# Plekho2 (Pleckstrin homology domain containing O2), Rattus norvegicus

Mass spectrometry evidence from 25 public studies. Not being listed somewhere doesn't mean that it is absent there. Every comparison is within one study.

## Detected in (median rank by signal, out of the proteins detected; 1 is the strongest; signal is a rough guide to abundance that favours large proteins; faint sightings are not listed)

blood	#660 of 1400 (1 study)
cerebellum molecular layer	#1600 of 5100 (1 study)
Sertoli cells	#1600 of 4400 (1 study)
NR8383 cells	#1900 of 6000 (1 study)
lung	#2200 of 7600 (2 studies, 2200 to 2300)
hippocampus	#2700 of 7300 (2 studies, 2600 to 2900)
cardiac fibroblasts	#1700 of 2800 (1 study)
glomerulus	#2600 of 6200 (1 study)
kidney tubules	#2600 of 5900 (1 study)
heart	#2900 of 6700 (1 study)
bone marrow mesenchymal stromal cells	#3200 of 7300 (1 study)
cerebellar white matter	#2600 of 4900 (1 study)
neurointermediate lobe of pituitary	#3300 of 7400 (2 studies, 3000 to 3500)
frontal cortex	#3100 of 5800 (2 studies, 2300 to 3800)
spermatocytes	#2700 of 4300 (1 study)
thymus	#2600 of 3800 (1 study)
left atrium	#3200 of 5600 (1 study)
cardiomyocytes	#3300 of 5500 (1 study)
spinal cord	#3700 of 6700 (2 studies, 3400 to 4000)
testis	#3400 of 5600 (1 study)
right atrium	#3500 of 5700 (1 study)
right ventricle	#3400 of 5300 (1 study)
left ventricle	#3500 of 5400 (1 study)

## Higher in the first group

membrane-enriched fraction of rat L6 myoblast cell line differentiated into myotubes | 3 days of differentiation vs undifferentiated myoblasts | 1.7× (n=3)
membrane-enriched fraction of rat L6 myoblast cell line differentiated into myotubes | 7-day myotubes vs undifferentiated myoblasts | 1.8× (n=3)
neonatal rat ventricular myocytes in culture | Tbx18 transduction vs GFP transduction | 2.2× (n=5)

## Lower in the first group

angiotumoroids of primary rat breast tumor cells co-cultured with adipose-derived microvascular fragments in low-attachment culture vs spheroids of rat adipose-derived microvascular fragments grown in low-attachment culture | angiotumoroid (tumor cells plus microvascular fragments) vs microvascular fragment spheroid | 1.6× (n=4)

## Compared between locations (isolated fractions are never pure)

Rattus norvegicus | cardiac fibroblasts vs cardiomyocytes | 1.7× higher (n=3)
Rattus norvegicus | lung vs kidney | 5.7× higher (n=4)

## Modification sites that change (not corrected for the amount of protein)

S238 phosphorylation (D3Z9K4): differentiated rat L6 myotubes | hyperosmotic stress vs untreated | 2× lower (n=3)
S394 phosphorylation (D3Z9K4): differentiated rat L6 myotubes | hyperosmotic stress vs untreated | 1.9× lower (n=3)
S402 phosphorylation (D3Z9K4): differentiated rat L6 myotubes | DNP vs untreated | 1.7× lower (n=4)
S402 phosphorylation (D3Z9K4): differentiated rat L6 myotubes | aripiprazole vs untreated | 1.7× lower (n=4)
S402 phosphorylation (D3Z9K4): differentiated rat L6 myotubes | hyperosmotic stress vs untreated | 2.9× lower (n=3)
T295 phosphorylation (D3Z9K4): differentiated rat L6 myotubes | DNP vs untreated | 2.2× lower (n=4)